## Saccharomyces cerevisiae 2-(3-amino-3-carboxypropyl)histidine synthase subunit 2 (DPH2)

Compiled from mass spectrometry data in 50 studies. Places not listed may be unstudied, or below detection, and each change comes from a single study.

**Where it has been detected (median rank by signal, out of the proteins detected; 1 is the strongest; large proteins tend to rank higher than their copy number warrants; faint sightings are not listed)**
cultured cells: rank 1500 of 3600 (48 studies, middle half 1300 to 1800)

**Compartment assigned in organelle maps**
cytosol: yeast cells

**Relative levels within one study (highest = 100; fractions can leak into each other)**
fractions of cultured cells: cytosol 100, 78,000 g pellet 55, 24,000 g pellet 39, 1,000 g pellet 37, down to 6,000 g pellet 26

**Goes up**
whi2 deletion vs wild type [Saccharomyces cerevisiae P1 strain colonies grown 4 days on GMA medium]: 1.6-fold (n=3)
psr1 psr2 double deletion vs wild type [Saccharomyces cerevisiae P1 strain colonies grown 4 days on GMA medium]: 1.7-fold (n=3)
2 h recovery vs YPE growth, wild type [Saccharomyces cerevisiae cells]: 1.9-fold (n=3)

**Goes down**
tunicamycin (4 h) vs untreated [wild-type Saccharomyces cerevisiae cells grown in SCD medium]: 2.1-fold (n=4)
tunicamycin (4 h) vs untreated, in rpn4 deletion cells [wild-type Saccharomyces cerevisiae cells grown in SCD medium]: 1.7-fold (n=4)
nitrogen limitation (C/N 30) vs carbon limitation [Saccharomyces cerevisiae chemostat cultures at dilution rate 0.2 per hour]: 1.6-fold (n=2)
nitrogen limitation (C/N 50) vs carbon limitation [Saccharomyces cerevisiae chemostat cultures at dilution rate 0.2 per hour]: 1.8-fold (n=2)
nitrogen limitation (C/N 115) vs carbon limitation [Saccharomyces cerevisiae chemostat cultures at dilution rate 0.2 per hour]: 1.9-fold (n=2)
2 ug/ml tunicamycin (3 h) vs untreated [whole-cell homogenate of Saccharomyces cerevisiae (strain SSY122) cells grown in SCD medium]: 2.1-fold (n=3)

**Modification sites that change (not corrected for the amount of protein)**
S12 phosphorylation (P32461): nitrogen starvation vs exponential growth, wild type [Saccharomyces cerevisiae wild-type cells grown in synthetic dextrose complete medium]: 1.5-fold lower (n=6)
S480 phosphorylation (P32461): nitrogen starvation vs exponential growth, wild type [Saccharomyces cerevisiae wild-type cells grown in synthetic dextrose complete medium]: 1.7-fold higher (n=6)
S482 phosphorylation (P32461): nitrogen starvation vs exponential growth, wild type [Saccharomyces cerevisiae wild-type cells grown in synthetic dextrose complete medium]: 1.8-fold lower (n=6)
S484 phosphorylation (P32461): nitrogen starvation vs exponential growth, wild type [Saccharomyces cerevisiae wild-type cells grown in synthetic dextrose complete medium]: 1.6-fold lower (n=6)
T449 phosphorylation (P32461): nitrogen starvation vs exponential growth, wild type [Saccharomyces cerevisiae wild-type cells grown in synthetic dextrose complete medium]: 2.3-fold lower (n=6)
T481 phosphorylation (P32461): nitrogen starvation vs exponential growth, wild type [Saccharomyces cerevisiae wild-type cells grown in synthetic dextrose complete medium]: 2-fold lower (n=6)